rpn-3 – 26S proteasome non-ATPase regulatory subunit 3 in Neurospora crassa [Q7S4G9]

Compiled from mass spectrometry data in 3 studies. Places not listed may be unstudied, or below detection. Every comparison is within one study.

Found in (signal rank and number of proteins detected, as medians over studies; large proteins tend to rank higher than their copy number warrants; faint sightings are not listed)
- mycelium  #510 of 3600 (1 study)
- conidia  #640 of 3600 (1 study)
- cultured cells  #620 of 3200 (2 studies, 540 to 700)